## prx Peroxiredoxin, Plasmodium falciparum [Q5MYR6]

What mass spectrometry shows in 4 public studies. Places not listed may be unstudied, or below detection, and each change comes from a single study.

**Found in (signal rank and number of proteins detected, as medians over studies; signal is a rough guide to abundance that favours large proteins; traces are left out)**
- gametocytes — no. 990 of 4300 (1 study)
- asexual blood stage (Plasmodium falciparum with Homo sapiens) — no. 2100 of 5900 (1 study)
- stage V gametocytes — no. 1300 of 2300 (1 study)
- cultured cells — no. 1900 of 3800 (2 studies, 1500 to 2400)